## Sus scrofa PLXDC2, Plexin domain containing 2

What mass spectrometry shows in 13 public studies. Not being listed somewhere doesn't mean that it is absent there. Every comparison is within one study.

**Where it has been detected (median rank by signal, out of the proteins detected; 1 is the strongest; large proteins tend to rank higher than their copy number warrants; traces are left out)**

• blood plasma: rank 280 of 1000 (1 study)
• granulosa cells: rank 950 of 3100 (1 study)
• lung: rank 1200 of 4600 (1 study)
• glomerulus: rank 670 of 1400 (1 study)
• lung: rank 1600 of 4200 (2 studies, 1500 to 1600)
• anterior pituitary cells: rank 2000 of 6400 (1 study)
• longissimus dorsi muscle: rank 1800 of 5100 (1 study)
• kidney: rank 1600 of 3300 (1 study)
• lung upper lobe: rank 2000 of 2900 (1 study)
• lung lower lobe: rank 2100 of 3200 (1 study)
• pituitary gland: rank 3400 of 6400 (1 study)
• endometrium: rank 3500 of 5100 (1 study)
• caudate nucleus: rank 3500 of 5100 (1 study)

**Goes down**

• 6 months vs 0 months old, large-body Lijiang pigs — longissimus dorsi muscle of large-body Lijiang pigs — 3.5× (n=3)